40S ribosomal protein S15a isoform X1 (XP_020942212.1), Sus scrofa

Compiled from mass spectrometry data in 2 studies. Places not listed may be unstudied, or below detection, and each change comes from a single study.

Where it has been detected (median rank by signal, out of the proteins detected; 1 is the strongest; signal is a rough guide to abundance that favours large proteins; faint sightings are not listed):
* skeletal muscle (thigh): #580 of 1700 (1 study)
* skeletal muscle (upper arm): #570 of 1600 (1 study)
* skeletal muscle: #590 of 1400 (1 study)